SWI/SNF and RSC complexes subunit ssr3 (ssr3), Schizosaccharomyces pombe

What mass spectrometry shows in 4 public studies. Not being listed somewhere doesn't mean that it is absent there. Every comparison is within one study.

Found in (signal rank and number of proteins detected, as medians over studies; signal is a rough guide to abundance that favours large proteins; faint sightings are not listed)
  cultured cells [#1100 of 2400 (3 studies, 1000 to 1300)]

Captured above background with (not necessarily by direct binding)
  anti-GFP pull-downs from fission yeast cells; Hap2-GFP pull-down vs untagged control: quantified only in Hap2-GFP bait (n=3)
  anti-HA pull-downs from fission yeast cells; Ino80-3HA pull-down vs untagged control: quantified only in Ino80-HA bait (n=3)